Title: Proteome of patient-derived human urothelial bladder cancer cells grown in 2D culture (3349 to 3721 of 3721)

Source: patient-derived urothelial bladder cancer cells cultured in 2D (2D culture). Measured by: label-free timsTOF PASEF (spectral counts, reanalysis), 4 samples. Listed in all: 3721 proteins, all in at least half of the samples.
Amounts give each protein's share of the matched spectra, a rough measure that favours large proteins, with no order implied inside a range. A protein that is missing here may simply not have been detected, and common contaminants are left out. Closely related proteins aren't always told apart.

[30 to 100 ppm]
gene_name,protein_name
ACTBL2,Beta-actin-like protein 2
ACTR5,Actin-related protein 5
ALAS1,"5-aminolevulinate synthase, non-specific, mitochondrial"
ALDH5A1,"Succinate-semialdehyde dehydrogenase, mitochondrial"
ALG3,"Dol-P-Man:Man(5)GlcNAc(2)-PP-Dol alpha-1,3-mannosyltransferase"
ALG8,"Dolichyl pyrophosphate Glc1Man9GlcNAc2 alpha-1,3-glucosyltransferase"
ALPP,"Alkaline phosphatase, placental type"
ANAPC5,Anaphase-promoting complex subunit 5
APH1A,Gamma-secretase subunit APH-1A
APPL2,DCC-interacting protein 13-beta
ARFGAP2,ADP-ribosylation factor GTPase-activating protein 2
ARFGEF1,Brefeldin A-inhibited guanine nucleotide-exchange protein 1
ARL6IP1,ADP-ribosylation factor-like protein 6-interacting protein 1
ARPC5L,Actin-related protein 2/3 complex subunit 5-like protein
ASF1A,Histone chaperone ASF1A
ATAD3B,ATPase family AAA domain-containing protein 3B
ATP5F1D,"ATP synthase F(1) complex subunit delta, mitochondrial"
ATP6V1C1,V-type proton ATPase subunit C 1
ATP8B1,Phospholipid-transporting ATPase IC
AURKB,Aurora kinase B
BAZ1A,Bromodomain adjacent to zinc finger domain protein 1A
BPHL,Serine hydrolase BPHL
BRAP,BRCA1-associated protein
BRCC3,Lys-63-specific deubiquitinase BRCC36
C19orf25,UPF0449 protein C19orf25
C9orf78,Splicing factor C9orf78
CCDC134,Coiled-coil domain-containing protein 134
CDC16,Cell division cycle protein 16 homolog
CDK6,Cyclin-dependent kinase 6
CDKN2AIP,CDKN2A-interacting protein
CFAP298,Cilia- and flagella-associated protein 298
CHAF1A,Chromatin assembly factor 1 subunit A
CHD8,Chromodomain-helicase-DNA-binding protein 8
CHMP1B,Charged multivesicular body protein 1b
CHMP5,Charged multivesicular body protein 5
CHMP6,Charged multivesicular body protein 6
CHTF18,Chromosome transmission fidelity protein 18 homolog
CHUK,Inhibitor of nuclear factor kappa-B kinase subunit alpha
CKMT1A,"Creatine kinase U-type, mitochondrial"
CLK1,Dual specificity protein kinase CLK1
COG7,Conserved oligomeric Golgi complex subunit 7
CPSF4,Cleavage and polyadenylation specificity factor subunit 4
CRLF3,Cytokine receptor-like factor 3
CSK,Tyrosine-protein kinase CSK
CSNK1D,Casein kinase I isoform delta
CSRP2,Cysteine and glycine-rich protein 2
CTDP1,RNA polymerase II subunit A C-terminal domain phosphatase
CTDSPL2,CTD small phosphatase-like protein 2
CUTA,Protein CutA
CYP1A1,Cytochrome P450 1A1
DDAH2,Putative hydrolase DDAH2
DGKE,Diacylglycerol kinase epsilon
DHPS,Deoxyhypusine synthase
DHRS4,Dehydrogenase/reductase SDR family member 4
DHRSX,Polyprenol dehydrogenase
DHX32,Putative pre-mRNA-splicing factor ATP-dependent RNA helicase DHX32
DNAJC2,DnaJ homolog subfamily C member 2
DPY19L1,Protein C-mannosyl-transferase DPY19L1
EHBP1L1,EH domain-binding protein 1-like protein 1
EIF2D,Eukaryotic translation initiation factor 2D
EMC10,ER membrane protein complex subunit 10
EMC4,ER membrane protein complex subunit 4
ENOPH1,Enolase-phosphatase E1
EPB41,Protein 4.1
EPS8L1,Epidermal growth factor receptor kinase substrate 8-like protein 1
EXOSC1,Exosome complex component CSL4
FADD,FAS-associated death domain protein
FAM83B,Protein FAM83B
FANCD2,Fanconi anemia group D2 protein
FARS2,"Phenylalanine--tRNA ligase, mitochondrial"
FN3KRP,Ketosamine-3-kinase
FPGS,"Folylpolyglutamate synthase, mitochondrial"
FYB1,FYN-binding protein 1
GABARAP,Gamma-aminobutyric acid receptor-associated protein
GALK1,Galactokinase
GALNT12,Polypeptide N-acetylgalactosaminyltransferase 12
GALNT4,Polypeptide N-acetylgalactosaminyltransferase 4
GATAD2A,Transcriptional repressor p66-alpha
GINS3,DNA replication complex GINS protein PSF3
GNAQ,Guanine nucleotide-binding protein G(q) subunit alpha
GNPDA2,Glucosamine-6-phosphate deaminase 2
GOLPH3,Golgi phosphoprotein 3
GON7,EKC/KEOPS complex subunit GON7
GPN2,GPN-loop GTPase 2
GPRC5C,G-protein coupled receptor family C group 5 member C
GPX8,Probable glutathione peroxidase 8
GRHL2,Grainyhead-like protein 2 homolog
HAGH,"Hydroxyacylglutathione hydrolase, mitochondrial"
HBS1L,HBS1-like protein
HGH1,Protein HGH1 homolog
HMGN3,High mobility group nucleosome-binding domain-containing protein 3
HMGN4,High mobility group nucleosome-binding domain-containing protein 4
HPGD,15-hydroxyprostaglandin dehydrogenase [NAD(+)]
HSD17B2,17-beta-hydroxysteroid dehydrogenase type 2
IGFBP7,Insulin-like growth factor-binding protein 7
IGSF8,Immunoglobulin superfamily member 8
IL36G,Interleukin-36 gamma
ILKAP,Integrin-linked kinase-associated serine/threonine phosphatase 2C
IMPA1,Inositol monophosphatase 1
INTS13,Integrator complex subunit 13
JUN,Transcription factor Jun
KDSR,3-ketodihydrosphingosine reductase
KIDINS220,Kinase D-interacting substrate of 220 kDa
KIF13B,Kinesin-like protein KIF13B
KIF21A,Kinesin-like protein KIF21A
KIF3A,Kinesin-like protein KIF3A
KNTC1,Kinetochore-associated protein 1
LCLAT1,Lysocardiolipin acyltransferase 1
LCMT1,Leucine carboxyl methyltransferase 1
LMF2,Lipase maturation factor 2
LRATD2,Protein LRATD2
LRRFIP2,Leucine-rich repeat flightless-interacting protein 2
LSM14A,Protein LSM14 homolog A
LYRM4,LYR motif-containing protein 4
MAD1L1,Mitotic spindle assembly checkpoint protein MAD1
MAD2L1,Mitotic spindle assembly checkpoint protein MAD2A
MAP4K5,Mitogen-activated protein kinase kinase kinase kinase 5
MAPK3,Mitogen-activated protein kinase 3
MAPKAPK3,MAP kinase-activated protein kinase 3
MARCKSL1,MARCKS-related protein
MED15,Mediator of RNA polymerase II transcription subunit 15
MFAP1,Microfibrillar-associated protein 1
MICOS13,MICOS complex subunit MIC13
MLLT1,Protein ENL
MMS19,MMS19 nucleotide excision repair protein homolog
MMTAG2,Multiple myeloma tumor-associated protein 2
MNAT1,CDK-activating kinase assembly factor MAT1
MRPL18,Large ribosomal subunit protein uL18m
MRPL20,Large ribosomal subunit protein bL20m
MRPL41,Large ribosomal subunit protein mL41
MRPL58,Large ribosomal subunit protein mL62
MT-ND4,NADH-ubiquinone oxidoreductase chain 4
MT-ND5,NADH-ubiquinone oxidoreductase chain 5
MTA3,Metastasis-associated protein MTA3
MTG1,Mitochondrial ribosome-associated GTPase 1
MTHFS,5-formyltetrahydrofolate cyclo-ligase
MTX3,Metaxin-3
MYL9,Myosin regulatory light polypeptide 9
NCAPG2,Condensin-2 complex subunit G2
NCDN,Neurochondrin
NCS1,Neuronal calcium sensor 1
NDUFB2,"NADH dehydrogenase [ubiquinone] 1 beta subcomplex subunit 2, mitochondrial"
NEDD4,E3 ubiquitin-protein ligase NEDD4
NEK7,Serine/threonine-protein kinase Nek7
NEK9,Serine/threonine-protein kinase Nek9
NELFA,Negative elongation factor A
NELFE,Negative elongation factor E
NEPRO,Nucleolus and neural progenitor protein
NFU1,"NFU1 iron-sulfur cluster scaffold homolog, mitochondrial"
NLN,"Neurolysin, mitochondrial"
NMES1,Normal mucosa of esophagus-specific gene 1 protein
NOP9,Nucleolar protein 9
NRM,Nurim
NUDCD2,NudC domain-containing protein 2
NUDCD3,NudC domain-containing protein 3
NXT1,NTF2-related export protein 1
ORC2,Origin recognition complex subunit 2
OXR1,Oxidation resistance protein 1
OXSM,"3-oxoacyl-[acyl-carrier-protein] synthase, mitochondrial"
P4HTM,Transmembrane prolyl 4-hydroxylase
PAAF1,Proteasomal ATPase-associated factor 1
PARP12,Protein mono-ADP-ribosyltransferase PARP12
PARP14,Protein mono-ADP-ribosyltransferase PARP14
PARVA,Alpha-parvin
PAXBP1,PAX3- and PAX7-binding protein 1
PCM1,Pericentriolar material 1 protein
PCYOX1L,Prenylcysteine oxidase 1-like
PDXP,Chronophin
PEX11B,Peroxisomal membrane protein 11B
PFKFB2,"6-phosphofructo-2-kinase/fructose-2,6-bisphosphatase 2"
PGK2,Phosphoglycerate kinase 2
PHF14,PHD finger protein 14
PHLDA1,Pleckstrin homology-like domain family A member 1
PIP4P1,"Type 1 phosphatidylinositol 4,5-bisphosphate 4-phosphatase"
PLAT,Tissue-type plasminogen activator
PLD3,5'-3' exonuclease PLD3
PNPLA6,Patatin-like phospholipase domain-containing protein 6
POLD3,DNA polymerase delta subunit 3
POLR1B,DNA-directed RNA polymerase I subunit RPA2
POLR2D,DNA-directed RNA polymerase II subunit RPB4
POLR2F,"DNA-directed RNA polymerases I, II, and III subunit RPABC2"
PPIE,Peptidyl-prolyl cis-trans isomerase E
PPM1B,Protein phosphatase 1B
PPP2R5C,Serine/threonine-protein phosphatase 2A 56 kDa regulatory subunit gamma isoform
PQBP1,Polyglutamine-binding protein 1
PRC1,Protein regulator of cytokinesis 1
PREPL,Prolyl endopeptidase-like
PRPF38A,Pre-mRNA-splicing factor 38A
PSMB10,Proteasome subunit beta type-10
PTDSS2,Phosphatidylserine synthase 2
PTK2B,Protein-tyrosine kinase 2-beta
PTK6,Protein-tyrosine kinase 6
PTP4A2,Protein tyrosine phosphatase type IVA 2
PYROXD1,Pyridine nucleotide-disulfide oxidoreductase domain-containing protein 1
QSOX2,Sulfhydryl oxidase 2
RABEP2,Rab GTPase-binding effector protein 2
RB1,Retinoblastoma-associated protein
RBBP6,E3 ubiquitin-protein ligase RBBP6
RBM22,Pre-mRNA-splicing factor RBM22
RBMS1,"RNA-binding motif, single-stranded-interacting protein 1"
RCC1L,RCC1-like G exchanging factor-like protein
RDH10,Retinol dehydrogenase 10
RETSAT,"All-trans-retinol 13,14-reductase"
RFT1,Man(5)GlcNAc(2)-PP-dolichol translocation protein RFT1
RHBDD2,Rhomboid domain-containing protein 2
RHOG,Rho-related GTP-binding protein RhoG
RHOT1,Mitochondrial Rho GTPase 1
RIGI,Antiviral innate immune response receptor RIG-I
RIN1,Ras and Rab interactor 1
RIOX1,Ribosomal oxygenase 1
RLIG1,RNA ligase 1
RMND1,Required for meiotic nuclear division protein 1 homolog
RNASEH2C,Ribonuclease H2 subunit C
RNF114,E3 ubiquitin-protein ligase RNF114
RNGTT,mRNA-capping enzyme
RPP40,Ribonuclease P protein subunit p40
RSF1,Remodeling and spacing factor 1
RSL24D1,Probable ribosome biogenesis protein RLP24
RTKN,Rhotekin
RUNX1,Runt-related transcription factor 1
RUNX2,Runt-related transcription factor 2
SAP130,Histone deacetylase complex subunit SAP130
SCO1,"Protein SCO1 homolog, mitochondrial"
SCO2,"Protein SCO2 homolog, mitochondrial"
SCRN2,Secernin-2
SCRN3,Secernin-3
SEC22A,Vesicle-trafficking protein SEC22a
SEMA7A,Semaphorin-7A
SETD7,Histone-lysine N-methyltransferase SETD7
SHCBP1,SHC SH2 domain-binding protein 1
SIGMAR1,Sigma non-opioid intracellular receptor 1
SIRT5,"NAD-dependent protein deacylase sirtuin-5, mitochondrial"
SKIC2,Superkiller complex protein 2
SLC30A1,Proton-coupled zinc antiporter SLC30A1
SLMAP,Sarcolemmal membrane-associated protein
SMG9,Nonsense-mediated mRNA decay factor SMG9
SMIM20,Small integral membrane protein 20
SNTB2,Beta-2-syntrophin
STAT5B,Signal transducer and activator of transcription 5B
SYNE2,Nesprin-2
TACC3,Transforming acidic coiled-coil-containing protein 3
TAF6,Transcription initiation factor TFIID subunit 6
TAMM41,"Phosphatidate cytidylyltransferase, mitochondrial"
TARBP2,RISC-loading complex subunit TARBP2
TCIRG1,V-type proton ATPase 116 kDa subunit a 3
TDP2,Tyrosyl-DNA phosphodiesterase 2
THUMPD3,tRNA (guanine(6)-N(2))-methyltransferase THUMP3
TINAGL1,Tubulointerstitial nephritis antigen-like
TK1,"Thymidine kinase, cytosolic"
TLK2,Serine/threonine-protein kinase tousled-like 2
TMA16,Translation machinery-associated protein 16
TMEM222,Transmembrane protein 222
TOMM20,Mitochondrial import receptor subunit TOM20 homolog
TP53I3,Quinone oxidoreductase PIG3
TRAFD1,TRAF-type zinc finger domain-containing protein 1
TRAPPC10,Trafficking protein particle complex subunit 10
TRAPPC4,Trafficking protein particle complex subunit 4
TRIOBP,TRIO and F-actin-binding protein
TRIP4,Activating signal cointegrator 1
TRIT1,tRNA dimethylallyltransferase
TRMT1L,tRNA (guanine(27)-N(2))-dimethyltransferase
TRPM4,Transient receptor potential cation channel subfamily M member 4
TRUB1,Pseudouridylate synthase TRUB1
TSPO,Translocator protein
TSPYL1,Testis-specific Y-encoded-like protein 1
TTC27,Tetratricopeptide repeat protein 27
TTI1,TELO2-interacting protein 1 homolog
TTPAL,Alpha-tocopherol transfer protein-like
TVP23C/TVP23B,Golgi apparatus membrane protein TVP23 homolog C
TXLNG,Gamma-taxilin
TXNDC15,Thioredoxin domain-containing protein 15
UBE2B,Ubiquitin-conjugating enzyme E2 B
UBE2D3,Ubiquitin-conjugating enzyme E2 D3
UBE2G2,Ubiquitin-conjugating enzyme E2 G2
UCK2,Uridine-cytidine kinase 2
UFSP2,Ufm1-specific protease 2
USP16,Ubiquitin carboxyl-terminal hydrolase 16
USP22,Ubiquitin carboxyl-terminal hydrolase 22
USP24,Ubiquitin carboxyl-terminal hydrolase 24
USP3,Ubiquitin carboxyl-terminal hydrolase 3
USP4,Ubiquitin carboxyl-terminal hydrolase 4
USP47,Ubiquitin carboxyl-terminal hydrolase 47
USP48,Ubiquitin carboxyl-terminal hydrolase 48
UTP11,Probable U3 small nucleolar RNA-associated protein 11
UTP25,U3 small nucleolar RNA-associated protein 25 homolog
VANGL1,Vang-like protein 1
VRK2,Serine/threonine-protein kinase VRK2
WAPL,Wings apart-like protein homolog
ZDHHC20,Palmitoyltransferase ZDHHC20
ZNF148,Zinc finger protein 148
ZNF384,Zinc finger protein 384

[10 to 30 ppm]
gene_name,name
ABR,Active breakpoint cluster region-related protein
ADO,2-aminoethanethiol dioxygenase
AFF4,AF4/FMR2 family member 4
AKAP1,"A-kinase anchor protein 1, mitochondrial"
ARHGAP35,Rho GTPase-activating protein 35
ARHGEF5,Rho guanine nucleotide exchange factor 5
ARSA,Arylsulfatase A
BNIP1,Vesicle transport protein SEC20
BSDC1,BSD domain-containing protein 1
CANT1,Soluble calcium-activated nucleotidase 1
CAPS,Calcyphosin
CBR3,Carbonyl reductase [NADPH] 3
CCDC91,Coiled-coil domain-containing protein 91
CEPT1,Choline/ethanolaminephosphotransferase 1
CKS2,Cyclin-dependent kinases regulatory subunit 2
CMTR1,Cap-specific mRNA (nucleoside-2'-O-)-methyltransferase 1
COQ8B,"Atypical kinase COQ8B, mitochondrial"
CYB561,Transmembrane ascorbate-dependent reductase CYB561
D2HGDH,"D-2-hydroxyglutarate dehydrogenase, mitochondrial"
DHTKD1,2-oxoadipate dehydrogenase complex component E1
EGLN1,Egl nine homolog 1
ELMOD2,ELMO domain-containing protein 2
ERCC6L,DNA excision repair protein ERCC-6-like
EXD2,Exonuclease 3'-5' domain-containing protein 2
FAM91A1,Protein FAM91A1
GGPS1,Geranylgeranyl pyrophosphate synthase
GIT1,ARF GTPase-activating protein GIT1
GTF2F2,General transcription factor IIF subunit 2
HELLS,Lymphoid-specific helicase
HIGD2A,"HIG1 domain family member 2A, mitochondrial"
IFIH1,Interferon-induced helicase C domain-containing protein 1
IKBKG,NF-kappa-B essential modulator
INTS6,Integrator complex subunit 6
IPO11,Importin-11
LAMTOR4,Ragulator complex protein LAMTOR4
LAMTOR5,Ragulator complex protein LAMTOR5
LRBA,Lipopolysaccharide-responsive and beige-like anchor protein
LRSAM1,E3 ubiquitin-protein ligase LRSAM1
MARK2,Serine/threonine-protein kinase MARK2
MLYCD,"Malonyl-CoA decarboxylase, mitochondrial"
MORF4L1,Mortality factor 4-like protein 1
MYD88,Myeloid differentiation primary response protein MyD88
NCOR1,Nuclear receptor corepressor 1
NKRF,NF-kappa-B-repressing factor
NTPCR,Cancer-related nucleoside-triphosphatase
PALS1,Protein PALS1
PBRM1,Protein polybromo-1
PCID2,PCI domain-containing protein 2
PDK1,"[Pyruvate dehydrogenase (acetyl-transferring)] kinase isozyme 1, mitochondrial"
PIK3R4,Phosphoinositide 3-kinase regulatory subunit 4
POLR1F,DNA-directed RNA polymerase I subunit RPA43
POLR2M,"DNA-directed RNA polymerase II subunit GRINL1A, isoforms 4/5"
PPP1R12C,Protein phosphatase 1 regulatory subunit 12C
PSME3IP1,PSME3-interacting protein
PTMS,Parathymosin
PXMP4,Peroxisomal membrane protein 4
RACGAP1,Rac GTPase-activating protein 1
RANBP6,Ran-binding protein 6
RBM5,RNA-binding protein 5
RELCH,RAB11-binding protein RELCH
RIF1,Telomere-associated protein RIF1
RNF113A,E3 ubiquitin-protein ligase RNF113A
RNF40,E3 ubiquitin-protein ligase BRE1B
ROCK1,Rho-associated protein kinase 1
RPS6KA4,Ribosomal protein S6 kinase alpha-4
RRAGC,Ras-related GTP-binding protein C
RUSF1,RUS family member 1
SEC11C,Signal peptidase complex catalytic subunit SEC11C
SEC24D,Protein transport protein Sec24D
SH2D4A,SH2 domain-containing protein 4A
SOX15,Transcription factor SOX-15
SPG21,Maspardin
STK10,Serine/threonine-protein kinase 10
SURF6,Surfeit locus protein 6
TNRC6B,Trinucleotide repeat-containing gene 6B protein
TTC4,Tetratricopeptide repeat protein 4
UBE2T,Ubiquitin-conjugating enzyme E2 T
UPF3B,Regulator of nonsense transcripts 3B
URB2,Unhealthy ribosome biogenesis protein 2 homolog
VPS33A,Vacuolar protein sorting-associated protein 33A
VPS53,Vacuolar protein sorting-associated protein 53 homolog
ZNF598,E3 ubiquitin-protein ligase ZNF598